== MRPL48 Mitochondrial ribosomal protein L48, Gallus gallus [A0A1D5PT30] ==

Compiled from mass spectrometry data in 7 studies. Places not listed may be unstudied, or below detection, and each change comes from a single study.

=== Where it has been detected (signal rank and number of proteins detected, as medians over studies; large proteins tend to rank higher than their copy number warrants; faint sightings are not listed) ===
  chondrogenic micromass culture [no. 2300 of 5900 (1 study)]
  DT40 cells [no. 2400 of 5100 (2 studies, 2300 to 2400)]
  liver [no. 2400 of 5300 (1 study)]
  midbrain [no. 2900 of 5800 (1 study)]
  brain [no. 4000 of 6300 (1 study)]

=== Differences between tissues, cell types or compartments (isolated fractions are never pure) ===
  migrasomes (trypsin) vs cell body, in Gallus gallus embryo cells: 2.2× higher (n=2)